== SAUSA300_1323 Scaffold protein Nfu/NifU N-terminal domain-containing protein, Staphylococcus aureus [A0A0H2XIM7] ==

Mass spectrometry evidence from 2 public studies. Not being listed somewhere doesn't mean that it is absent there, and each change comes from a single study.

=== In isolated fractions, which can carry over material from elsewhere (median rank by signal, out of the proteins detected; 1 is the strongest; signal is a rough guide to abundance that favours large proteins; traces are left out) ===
cultured cells, culture medium; rank 330 of 1400 (1 study)

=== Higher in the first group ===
16 h vs 3 h of growth — cells of Staphylococcus aureus USA300 LAC grown in TSB — 1.8× (n=4)
16 h vs 3 h of growth — secreted proteins from Staphylococcus aureus USA300 LAC cultures grown in TSB — 2.6× (n=4)

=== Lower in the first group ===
growth on bovine serum vs growth on BHI — Staphylococcus aureus JE2 (MRSA) cultures grown on agar — 6.6× (n=5)
growth in milk vs growth on BHI — Staphylococcus aureus JE2 (MRSA) cultures grown on agar — 6.2× (n=5)